## ndk, Nucleoside diphosphate kinase in Bordetella pertussis

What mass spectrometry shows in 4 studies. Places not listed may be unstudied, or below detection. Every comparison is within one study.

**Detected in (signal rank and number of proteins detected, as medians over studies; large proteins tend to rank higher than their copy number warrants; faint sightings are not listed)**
- cultured cells: no. 240 of 1500 (4 studies, 120 to 1000)

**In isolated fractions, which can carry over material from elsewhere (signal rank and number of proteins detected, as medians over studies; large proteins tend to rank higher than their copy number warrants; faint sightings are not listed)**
- cultured cells, culture medium: no. 120 of 710 (1 study)

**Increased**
- iron-depleted vs iron-replete medium, hfq mutant — Bordetella pertussis Tohama I cultured in Steiner-Scholte medium — 2.3-fold (n=4)

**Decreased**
- hfq deletion vs wild type, both in iron-replete medium — Bordetella pertussis Tohama I cultured in Steiner-Scholte medium — 3.9-fold (n=4)
- JN1 rplN 5'-UTR mutant vs wild type — TCA-precipitated culture supernatant of Bordetella pertussis Tohama I grown in Stainer-Scholte medium — 1.7-fold (n=3)